## Haloferax volcanii pyrH, uridylate kinase

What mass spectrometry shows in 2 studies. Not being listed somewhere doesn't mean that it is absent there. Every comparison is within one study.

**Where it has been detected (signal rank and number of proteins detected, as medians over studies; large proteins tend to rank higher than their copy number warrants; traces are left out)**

cultured cells — no. 310 of 2200 (1 study)

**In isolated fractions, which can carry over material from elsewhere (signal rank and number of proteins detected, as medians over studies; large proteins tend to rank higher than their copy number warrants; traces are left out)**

cultured cells, soluble fraction — no. 300 of 2200 (1 study)
cultured cells, membranes — no. 490 of 2200 (1 study)